Title: Taok1, Serine/threonine-protein kinase TAO1 in Rattus norvegicus [O88664]

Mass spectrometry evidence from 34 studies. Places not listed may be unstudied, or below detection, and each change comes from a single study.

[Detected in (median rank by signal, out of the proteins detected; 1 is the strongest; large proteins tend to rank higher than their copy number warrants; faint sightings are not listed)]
* lateral septum	no. 1000 of 3800 (1 study)
* medial prefrontal cortex	no. 1200 of 4500 (1 study)
* cardiomyocytes	no. 1100 of 3500 (2 studies, 780 to 1500)
* frontal cortex	no. 1500 of 5800 (2 studies)
* hippocampus	no. 1600 of 5200 (6 studies, 1000 to 3500)
* brain	no. 1700 of 5700 (2 studies, 1400 to 2000)
* medial amygdala	no. 1800 of 4500 (1 study)
* R28 cells	no. 1800 of 4200 (1 study)
* INS-1 cells	no. 2000 of 5000 (1 study)
* neurointermediate lobe of pituitary	no. 2500 of 7400 (2 studies, 1500 to 3400)
* cerebellum molecular layer	no. 2300 of 5100 (1 study)
* nucleus accumbens	no. 2400 of 5900 (2 studies, 1800 to 3100)
* cerebellar white matter	no. 2200 of 4900 (1 study)
* INS-1E cells	no. 3300 of 10000 (1 study)
* cortical neurons	no. 2200 of 4700 (1 study)
* spinal cord	no. 2800 of 6700 (2 studies, 2400 to 3200)
* heart	no. 2700 of 5400 (2 studies, 2500 to 2800)
* primitive heart tube	no. 3200 of 7100 (1 study)
* cultured neuronal cells	no. 3400 of 6300 (1 study)
* NR8383 cells	no. 3400 of 6000 (1 study)
* trigeminal ganglion	no. 3200 of 4800 (1 study)
* heart primordium	no. 3900 of 7200 (1 study)
* right ventricle	no. 3500 of 5300 (1 study)
* left ventricle	no. 3600 of 5400 (1 study)
* right atrium	no. 3900 of 5700 (1 study)
* kidney	no. 5000 of 7600 (2 studies, 4800 to 5200)

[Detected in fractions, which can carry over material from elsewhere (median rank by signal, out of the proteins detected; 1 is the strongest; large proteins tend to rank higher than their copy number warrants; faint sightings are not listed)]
* L6 myoblasts, membranes	no. 1200 of 6200 (1 study)
* frontal cortex, synaptosomes	no. 1300 of 6700 (1 study)
* INS-1E cells, membranes	no. 2800 of 9300 (1 study)

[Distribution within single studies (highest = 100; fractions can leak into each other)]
* fractions of INS-1E cells: membranes 100, whole 80, cytoplasm 74, nucleus 33

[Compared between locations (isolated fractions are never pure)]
* Rattus norvegicus brain | synaptic vesicle fraction vs synaptosome fraction | 2× lower (n=3)
* Rattus norvegicus INS-1E cells | nucleus vs total lysate | 2.6× lower (n=3)